Title: Extracellular metabolites in spent medium of primed human H9 embryonic stem cells in stirred suspension bioreactors

Primed human H9 embryonic stem cells were grown as aggregates in stirred suspension bioreactors, and their spent culture medium was collected on day 4. Small molecules in the medium were measured by targeted LC-MS in negative ion mode. Spent medium reflects both the nutrients supplied by the medium and what the cells take up or release.

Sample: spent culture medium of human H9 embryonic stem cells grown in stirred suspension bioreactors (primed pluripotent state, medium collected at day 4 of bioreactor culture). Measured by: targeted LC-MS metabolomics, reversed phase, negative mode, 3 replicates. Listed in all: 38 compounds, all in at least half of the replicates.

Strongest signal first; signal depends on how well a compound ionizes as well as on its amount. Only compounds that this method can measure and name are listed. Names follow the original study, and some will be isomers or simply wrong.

Lactic acid; Glucose; Leucine; Glutamine; Deoxyuridine; 3-Hydroxy-3-methylglutaric acid; Glutamic acid; Valine.
Acetoacetic acid; Tyrosine; 3-Methyl-2-oxobutanoic acid; Threonine; Thymine; Proline; Aspartic acid; Alanine.
Phenylalanine; Malic acid; Asparagine; Methionine; Serine; 5-Oxoproline; Ribose; Arginine.
AICAR; N-Acetylaspartic acid; Histidine; Lysine; Pyruvic acid; Cystine; Ornithine; Folic acid.
Phosphoserine; Thymidine; Maleamic acid; Pyroglutamic acid; Hypoxanthine; Glucono-1,5-lactone.

Lactic acid, the end product of glycolysis, leads the list ahead of glucose, which fits the glycolytic metabolism typical of primed pluripotent stem cells. Most other high-ranking compounds are amino acids that are medium components, such as leucine, glutamine and valine. Signal intensity depends on how well each compound ionizes, so rank order is only a rough guide to relative concentration.